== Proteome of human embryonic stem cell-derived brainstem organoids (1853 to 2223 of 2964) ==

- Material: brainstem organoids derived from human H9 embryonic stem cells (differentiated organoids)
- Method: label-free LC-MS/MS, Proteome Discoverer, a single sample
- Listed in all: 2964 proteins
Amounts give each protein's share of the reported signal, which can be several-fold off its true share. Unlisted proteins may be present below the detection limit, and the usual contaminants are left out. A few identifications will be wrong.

gene	name	abundance (ppm)
SMS	Spermine synthase	14
CORO1A	Coronin-1A	14
WDR46	WD repeat-containing protein 46	14
CDK5RAP3	CDK5 regulatory subunit-associated protein 3	14
EIF2S2	Eukaryotic translation initiation factor 2 subunit 2	14
MRPS25	Small ribosomal subunit protein mS25	14
ASS1	Argininosuccinate synthase	14
RHOB	Rho-related GTP-binding protein RhoB	14
ZC3H4	Zinc finger CCCH domain-containing protein 4	14
DDX56	Probable ATP-dependent RNA helicase DDX56	14
TPD52	Tumor protein D52	14
LRPAP1	Alpha-2-macroglobulin receptor-associated protein	14
ANKFY1	Rabankyrin-5	14
CAPN2	Calpain-2 catalytic subunit	14
IPO4	Importin-4	14
ARPC5L	Actin-related protein 2/3 complex subunit 5-like protein	14
ACTR10	Actin-related protein 10	14
SMAD9	Mothers against decapentaplegic homolog 9	14
NEMF	Ribosome quality control complex subunit NEMF	14
NAXE	NAD(P)H-hydrate epimerase	14
SNX27	Sorting nexin-27	14
TBCC	Tubulin-specific chaperone C	14
FAM162A	Protein FAM162A	14
GPC4	Glypican-4	14
COA3	Cytochrome c oxidase assembly factor 3 homolog, mitochondrial	14
LSAMP	Limbic system-associated membrane protein	14
LEMD2	LEM domain-containing protein 2	14
ITGA6	Integrin alpha-6	14
NAA50	N-alpha-acetyltransferase 50	14
GPHN	Gephyrin	14
GNAQ	Guanine nucleotide-binding protein G(q) subunit alpha	14
ATP1B1	Sodium/potassium-transporting ATPase subunit beta-1	13
ATP6V0D1	V-type proton ATPase subunit d 1	13
THUMPD3	tRNA (guanine(6)-N(2))-methyltransferase THUMP3	13
GRIPAP1	GRIP1-associated protein 1	13
HSPA13	Heat shock 70 kDa protein 13	13
UFC1	Ubiquitin-fold modifier-conjugating enzyme 1	13
NRF1	Nuclear respiratory factor 1	13
EIF2B4	Translation initiation factor eIF2B subunit delta	13
NDUFA9	NADH dehydrogenase [ubiquinone] 1 alpha subcomplex subunit 9, mitochondrial	13
RFC3	Replication factor C subunit 3	13
ARID3B	AT-rich interactive domain-containing protein 3B	13
NOSIP	Nitric oxide synthase-interacting protein	13
PSMF1	Proteasome inhibitor PI31 subunit	13
TIMM50	Mitochondrial import inner membrane translocase subunit TIM50	13
SNCA	Alpha-synuclein	13
DNMT3A	DNA (cytosine-5)-methyltransferase 3A	13
MMGT1	ER membrane protein complex subunit 5	13
ACADSB	Short/branched chain specific acyl-CoA dehydrogenase, mitochondrial	13
SRPK2	SRSF protein kinase 2	13
OS9	Protein OS-9	13
RPL7L1	Ribosomal protein uL30-like	13
PCM1	Pericentriolar material 1 protein	13
DERA	Deoxyribose-phosphate aldolase	13
REEP5	Receptor expression-enhancing protein 5	13
NDUFV2	NADH dehydrogenase [ubiquinone] flavoprotein 2, mitochondrial	13
PBX1	Pre-B-cell leukemia transcription factor 1	13
KBTBD11	Kelch repeat and BTB domain-containing protein 11	13
RAB21	Ras-related protein Rab-21	13
DRAP1	Dr1-associated corepressor	13
CHAMP1	Chromosome alignment-maintaining phosphoprotein 1	13
ABRACL	Costars family protein ABRACL	13
PMEL	Melanocyte protein PMEL	13
TIMM8A	Mitochondrial import inner membrane translocase subunit Tim8 A	13
SPAG9	C-Jun-amino-terminal kinase-interacting protein 4	13
PRKAR2B	cAMP-dependent protein kinase type II-beta regulatory subunit	13
TMEM30A	Cell cycle control protein 50A	13
WDR43	WD repeat-containing protein 43	13
PCBP4	Poly(rC)-binding protein 4	13
CLPX	ATP-dependent clpX-like chaperone, mitochondrial	13
PGM1	Phosphoglucomutase-1	13
APPL1	DCC-interacting protein 13-alpha	13
LAMB2	Laminin subunit beta-2	13
RNMT	mRNA cap guanine-N(7) methyltransferase	13
JUP	Junction plakoglobin	13
TGFBI	Transforming growth factor-beta-induced protein ig-h3	12
TMEM33	Transmembrane protein 33	12
C11orf54	Ester hydrolase C11orf54	12
PALS2	Protein PALS2	12
ATL2	Atlastin-2	12
LPCAT1	Lysophosphatidylcholine acyltransferase 1	12
NOC3L	Nucleolar complex protein 3 homolog	12
DDX24	ATP-dependent RNA helicase DDX24	12
HNRNPA1L2	Heterogeneous nuclear ribonucleoprotein A1-like 2	12
IGFBP2	Insulin-like growth factor-binding protein 2	12
SUPT6H	Transcription elongation factor SPT6	12
UQCRH	Cytochrome b-c1 complex subunit 6, mitochondrial	12
FNBP1L	Formin-binding protein 1-like	12
ARHGAP1	Rho GTPase-activating protein 1	12
TXLNA	Alpha-taxilin	12
RDH11	Retinol dehydrogenase 11	12
IK	Protein Red	12
KCTD12	BTB/POZ domain-containing protein KCTD12	12
EHD4	EH domain-containing protein 4	12
ARF4	ADP-ribosylation factor 4	12
CERS2	Ceramide synthase 2	12
SERPINB6	Serpin B6	12
NDUFA8	NADH dehydrogenase [ubiquinone] 1 alpha subcomplex subunit 8	12
NDUFB9	NADH dehydrogenase [ubiquinone] 1 beta subcomplex subunit 9	12
MESD	LRP chaperone MESD	12
MRPS23	Small ribosomal subunit protein mS23	12
ERC1	ELKS/Rab6-interacting/CAST family member 1	12
PTRH2	Peptidyl-tRNA hydrolase 2, mitochondrial	12
PCP4	Calmodulin regulator protein PCP4	12
ERGIC1	Endoplasmic reticulum-Golgi intermediate compartment protein 1	12
TMA7	Translation machinery-associated protein 7	12
CCNB1	G2/mitotic-specific cyclin-B1	12
SCRN2	Secernin-2	12
ZNF22	Zinc finger protein 22	12
PC	Pyruvate carboxylase, mitochondrial	12
UFD1	Ubiquitin recognition factor in ER-associated degradation protein 1	12
KIF22	Kinesin-like protein KIF22	12
AARS2	Alanine--tRNA ligase, mitochondrial	12
GFM1	Elongation factor G, mitochondrial	12
NT5DC2	5'-nucleotidase domain-containing protein 2	12
FAHD1	Oxaloacetate tautomerase FAHD1, mitochondrial	12
OXSR1	Serine/threonine-protein kinase OSR1	12
EIF3G	Eukaryotic translation initiation factor 3 subunit G	12
NOP14	Nucleolar protein 14	12
SRP54	Signal recognition particle subunit SRP54	11
LUZP1	Leucine zipper protein 1	11
GPX8	Probable glutathione peroxidase 8	11
ZNF462	Zinc finger protein 462	11
EEA1	Early endosome antigen 1	11
BPNT1	3'(2'),5'-bisphosphate nucleotidase 1	11
PAXX	Protein PAXX	11
HGH1	Protein HGH1 homolog	11
LMAN2	Vesicular integral-membrane protein VIP36	11
GAR1	H/ACA ribonucleoprotein complex subunit 1	11
ARFGAP2	ADP-ribosylation factor GTPase-activating protein 2	11
RAB3GAP2	Rab3 GTPase-activating protein non-catalytic subunit	11
WDFY1	WD repeat and FYVE domain-containing protein 1	11
PPHLN1	Periphilin-1	11
NOP9	Nucleolar protein 9	11
SRPK1	SRSF protein kinase 1	11
CASK	Peripheral plasma membrane protein CASK	11
FAM3C	Protein FAM3C	11
S100A11	Protein S100-A11	11
DNTTIP2	Deoxynucleotidyltransferase terminal-interacting protein 2	11
CTCF	Transcriptional repressor CTCF	11
PRPS2	Ribose-phosphate pyrophosphokinase 2	11
NIFK	MKI67 FHA domain-interacting nucleolar phosphoprotein	11
GLA	Alpha-galactosidase A	11
CPT2	Carnitine O-palmitoyltransferase 2, mitochondrial	11
NUDT9	ADP-ribose pyrophosphatase, mitochondrial	11
CPOX	Oxygen-dependent coproporphyrinogen-III oxidase, mitochondrial	11
NOC2L	Nucleolar complex protein 2 homolog	11
PGM2L1	Glucose 1,6-bisphosphate synthase	11
SRR	Serine racemase	11
UBE2D1	Ubiquitin-conjugating enzyme E2 D1	11
H6PD	GDH/6PGL endoplasmic bifunctional protein	11
PBK	Lymphokine-activated killer T-cell-originated protein kinase	11
NOL7	U3 small nucleolar RNA-associated protein NOL7	11
C1orf122	Uncharacterized protein C1orf122	11
NFS1	Cysteine desulfurase	11
PBXIP1	Pre-B-cell leukemia transcription factor-interacting protein 1	11
LAMTOR2	Ragulator complex protein LAMTOR2	11
VANGL2	Vang-like protein 2	11
KIF1B	Kinesin-like protein KIF1B	11
SRSF12	Serine/arginine-rich splicing factor 12	11
LIMA1	LIM domain and actin-binding protein 1	11
MGST1	Microsomal glutathione S-transferase 1	11
QTRT1	Queuine tRNA-ribosyltransferase catalytic subunit 1	11
ZMYND8	MYND-type zinc finger-containing chromatin reader ZMYND8	11
ADPRS	ADP-ribosylhydrolase ARH3	11
COL4A1	Collagen alpha-1(IV) chain	11
ARID2	AT-rich interactive domain-containing protein 2	11
GOLGA2	Golgin subfamily A member 2	11
ENO3	Beta-enolase	11
BLVRA	Biliverdin reductase A	11
MACROD1	ADP-ribose glycohydrolase MACROD1	11
SSR1	Translocon-associated protein subunit alpha	11
HARS2	Histidine--tRNA ligase, mitochondrial	11
CNPY4	Protein canopy homolog 4	11
CLASP1	CLIP-associating protein 1	10
PPP1R14B	Protein phosphatase 1 regulatory subunit 14B	10
RBM34	RNA-binding protein 34	10
PCBD1	Pterin-4-alpha-carbinolamine dehydratase	10
TFG	Protein TFG	10
MRPL19	Large ribosomal subunit protein bL19m	10
STAU2	Double-stranded RNA-binding protein Staufen homolog 2	10
FAH	Fumarylacetoacetase	10
MRPS9	Small ribosomal subunit protein uS9m	10
HPRT1	Hypoxanthine-guanine phosphoribosyltransferase	10
UTP4	U3 small nucleolar RNA-associated protein 4 homolog	10
DDI2	Protein DDI1 homolog 2	10
GTF3C5	General transcription factor 3C polypeptide 5	10
ILK	Scaffold protein ILK	10
ZC3H11A	Zinc finger CCCH domain-containing protein 11A	10
PAPOLA	Poly(A) polymerase alpha	10
PPM1F	Protein phosphatase 1F	10
SGSH	N-sulphoglucosamine sulphohydrolase	10
AGL	Glycogen debranching enzyme	10
NXF1	Nuclear RNA export factor 1	10
RIC8A	Chaperone Ric-8A	10
CTR9	RNA polymerase-associated protein CTR9 homolog	10
PHIP	PH-interacting protein	10
RBM12B	RNA-binding protein 12B	10
ERLIN1	Erlin-1	10
NME4	Nucleoside diphosphate kinase, mitochondrial	10
RPF2	Ribosome production factor 2 homolog	10
CCS	Copper chaperone for superoxide dismutase	10
GMPR2	GMP reductase 2	10
AQR	RNA helicase aquarius	10
PREP	Prolyl endopeptidase	10
RAB3GAP1	Rab3 GTPase-activating protein catalytic subunit	10
PTN	Pleiotrophin	10
UTP14A	U3 small nucleolar RNA-associated protein 14 homolog A	10
PTPRF	Receptor-type tyrosine-protein phosphatase F	10
BCCIP	BRCA2 and CDKN1A-interacting protein	10
PUS7	Pseudouridylate synthase 7 homolog	9.9
MYO18A	Unconventional myosin-XVIIIa	9.9
HMG20A	High mobility group protein 20A	9.9
SCAF4	SR-related and CTD-associated factor 4	9.8
MBOAT7	Membrane-bound acylglycerophosphatidylinositol O-acyltransferase MBOAT7	9.8
TIMM9	Mitochondrial import inner membrane translocase subunit Tim9	9.8
SALL4	Sal-like protein 4	9.8
TBCE	Tubulin-specific chaperone E	9.8
SEC62	Translocation protein SEC62	9.8
MIA3	Transport and Golgi organization protein 1 homolog	9.8
MCAM	Cell surface glycoprotein MUC18	9.7
MRPL2	Large ribosomal subunit protein uL2m	9.7
ENOPH1	Enolase-phosphatase E1	9.7
UBXN4	UBX domain-containing protein 4	9.7
MRPL21	Large ribosomal subunit protein bL21m	9.7
ARPC1B	Actin-related protein 2/3 complex subunit 1B	9.7
MMP14	Matrix metalloproteinase-14	9.7
MRPS34	Small ribosomal subunit protein mS34	9.7
ARHGAP17	Rho GTPase-activating protein 17	9.6
FAF2	FAS-associated factor 2	9.6
GATAD2B	Transcriptional repressor p66-beta	9.6
RRAS2	Ras-related protein R-Ras2	9.6
PITPNM1	Membrane-associated phosphatidylinositol transfer protein 1	9.6
PPP1CC	Serine/threonine-protein phosphatase PP1-gamma catalytic subunit	9.6
SRBD1	S1 RNA-binding domain-containing protein 1	9.6
AGPAT1	1-acyl-sn-glycerol-3-phosphate acyltransferase alpha	9.6
MINPP1	Multiple inositol polyphosphate phosphatase 1	9.6
MOB4	MOB-like protein phocein	9.5
ARL2	ADP-ribosylation factor-like protein 2	9.5
THUMPD1	THUMP domain-containing protein 1	9.5
RNASET2	Ribonuclease T2	9.5
ATP6AP1	V-type proton ATPase subunit S1	9.5
EXOSC1	Exosome complex component CSL4	9.5
MAPRE2	Microtubule-associated protein RP/EB family member 2	9.4
CEP41	Centrosomal protein of 41 kDa	9.4
SNRPB2	U2 small nuclear ribonucleoprotein B''	9.4
CTSA	Lysosomal protective protein	9.4
POLDIP2	Polymerase delta-interacting protein 2	9.4
GOLIM4	Golgi integral membrane protein 4	9.4
CUL1	Cullin-1	9.4
PAF1	RNA polymerase II-associated factor 1 homolog	9.4
PLEKHA5	Pleckstrin homology domain-containing family A member 5	9.3
MRPL22	Large ribosomal subunit protein uL22m	9.3
LRRC57	Leucine-rich repeat-containing protein 57	9.3
NUP58	Nucleoporin p58/p45	9.3
NUDT10	Diphosphoinositol polyphosphate phosphohydrolase 3-alpha	9.3
RACGAP1	Rac GTPase-activating protein 1	9.3
PDXDC1	Pyridoxal-dependent decarboxylase domain-containing protein 1	9.3
CCDC86	Coiled-coil domain-containing protein 86	9.2
ITPA	Inosine triphosphate pyrophosphatase	9.2
MTHFD2	Bifunctional methylenetetrahydrofolate dehydrogenase/cyclohydrolase, mitochondrial	9.2
MRPL18	Large ribosomal subunit protein uL18m	9.2
HMGN5	High mobility group nucleosome-binding domain-containing protein 5	9.2
MFAP1	Microfibrillar-associated protein 1	9.2
MCRIP1	Mapk-regulated corepressor-interacting protein 1	9.1
CHMP5	Charged multivesicular body protein 5	9.1
MRPS31	Small ribosomal subunit protein mS31	9.1
STAT1	Signal transducer and activator of transcription 1-alpha/beta	9.1
HSPA14	Heat shock 70 kDa protein 14	9.1
FBN1	Fibrillin-1	9.1
RTL8C	Retrotransposon Gag-like protein 8C	9.1
ZMYM3	Zinc finger MYM-type protein 3	9.1
CWC27	Spliceosome-associated protein CWC27 homolog	9
MRPS28	Small ribosomal subunit protein bS1m	9
ARMC6	Armadillo repeat-containing protein 6	9
DDRGK1	DDRGK domain-containing protein 1	9
METAP2	Methionine aminopeptidase 2	8.9
THOC6	THO complex subunit 6	8.9
DCTN6	Dynactin subunit 6	8.9
GMPPB	Mannose-1-phosphate guanylyltransferase catalytic subunit beta	8.9
PPP2R5E	Serine/threonine-protein phosphatase 2A 56 kDa regulatory subunit epsilon isoform	8.9
ALCAM	CD166 antigen	8.9
YTHDF3	YTH domain-containing family protein 3	8.8
SEC23B	Protein transport protein Sec23B	8.8
NUBP2	Cytosolic Fe-S cluster assembly factor NUBP2	8.8
ENSA	Alpha-endosulfine	8.8
MRPL50	Large ribosomal subunit protein mL50	8.8
VPS4A	Vacuolar protein sorting-associated protein 4A	8.7
NDUFS8	NADH dehydrogenase [ubiquinone] iron-sulfur protein 8, mitochondrial	8.7
TJP2	Tight junction protein 2	8.7
PLXNA1	Plexin-A1	8.7
MEAF6	Chromatin modification-related protein MEAF6	8.7
PRCC	Proline-rich protein PRCC	8.6
SIAE	Sialate O-acetylesterase	8.6
MRPL38	Large ribosomal subunit protein mL38	8.6
BGN	Biglycan	8.6
SRP68	Signal recognition particle subunit SRP68	8.6
DHX36	ATP-dependent DNA/RNA helicase DHX36	8.5
HTRA2	Serine protease HTRA2, mitochondrial	8.5
TMEM245	Transmembrane protein 245	8.5
ACSL4	Long-chain-fatty-acid--CoA ligase 4	8.4
MRPS26	Small ribosomal subunit protein mS26	8.4
RHOG	Rho-related GTP-binding protein RhoG	8.4
THOC3	THO complex subunit 3	8.4
DBT	Lipoamide acyltransferase component of branched-chain alpha-keto acid dehydrogenase complex, mitochondrial	8.4
TWF1	Twinfilin-1	8.3
SEC23IP	SEC23-interacting protein	8.3
STRIP1	Striatin-interacting protein 1	8.3
VPS45	Vacuolar protein sorting-associated protein 45	8.3
DPF2	Zinc finger protein ubi-d4	8.3
OSGEP	tRNA N6-adenosine threonylcarbamoyltransferase	8.3
FKBP9	Peptidyl-prolyl cis-trans isomerase FKBP9	8.2
MOB1B	MOB kinase activator 1B	8.2
EIF2AK2	Interferon-induced, double-stranded RNA-activated protein kinase	8.2
WRNIP1	ATPase WRNIP1	8.2
RABL6	Rab-like protein 6	8.2
AGO1	Protein argonaute-1	8.2
RRP15	RRP15-like protein	8.2
NDUFA7	NADH dehydrogenase [ubiquinone] 1 alpha subcomplex subunit 7	8.2
APLP2	Amyloid beta precursor like protein 2	8.2
GGPS1	Geranylgeranyl pyrophosphate synthase	8.2
MAGED1	Melanoma-associated antigen D1	8.2
TBC1D5	TBC1 domain family member 5	8.2
KIF11	Kinesin-like protein KIF11	8.2
ABCD3	ATP-binding cassette sub-family D member 3	8.2
RTCA	RNA 3'-terminal phosphate cyclase	8.1
SUCLG2	Succinate--CoA ligase [GDP-forming] subunit beta, mitochondrial	8.1
RFC5	Replication factor C subunit 5	8.1
ATP5IF1	ATPase inhibitor, mitochondrial	8.1
EPN1	Epsin-1	8.1
FXR2	RNA-binding protein FXR2	8.1
GRB2	Growth factor receptor-bound protein 2	8.1
WIZ	Protein Wiz	8.1
ERMP1	Endoplasmic reticulum metallopeptidase 1	8.1
MRPL47	Large ribosomal subunit protein uL29m	8.1
RPIA	Ribose-5-phosphate isomerase	8.1
AKAP17A	A-kinase anchor protein 17A	8.1
MRPL37	Large ribosomal subunit protein mL37	8.1
DDX54	ATP-dependent RNA helicase DDX54	8
TOX4	TOX high mobility group box family member 4	8
CAT	Catalase	8
THOC1	THO complex subunit 1	8
ACAA1	3-ketoacyl-CoA thiolase, peroxisomal	8
RPE	Ribulose-phosphate 3-epimerase	8
RAB13	Ras-related protein Rab-13	8
ZNF787	Zinc finger protein 787	8
ZFP36L1	mRNA decay activator protein ZFP36L1	7.9
NUP153	Nuclear pore complex protein Nup153	7.9
GTF3C3	General transcription factor 3C polypeptide 3	7.9
ROCK1	Rho-associated protein kinase 1	7.9
WNT8B	Protein Wnt-8b	7.9
GNA13	Guanine nucleotide-binding protein subunit alpha-13	7.9
GOLM1	Golgi membrane protein 1	7.9
SPIN1	Spindlin-1	7.9
TIGAR	Fructose-2,6-bisphosphatase TIGAR	7.9
NCBP2	Nuclear cap-binding protein subunit 2	7.9
RABL3	Rab-like protein 3	7.9
COL6A3	Collagen alpha-3(VI) chain	7.9
GINS4	DNA replication complex GINS protein SLD5	7.9
AARSD1	Alanyl-tRNA editing protein Aarsd1	7.9
UTP20	Small subunit processome component 20 homolog	7.9
RSF1	Remodeling and spacing factor 1	7.8
STAM	Signal transducing adapter molecule 1	7.8
GPC6	Glypican-6	7.8
IDH3A	Isocitrate dehydrogenase [NAD] subunit alpha, mitochondrial	7.8
CMBL	Carboxymethylenebutenolidase homolog	7.8
NSA2	Ribosome biogenesis protein NSA2 homolog	7.8
DDX52	Probable ATP-dependent RNA helicase DDX52	7.8
HMBS	Porphobilinogen deaminase	7.7
HOOK3	Protein Hook homolog 3	7.7
PAAF1	Proteasomal ATPase-associated factor 1	7.7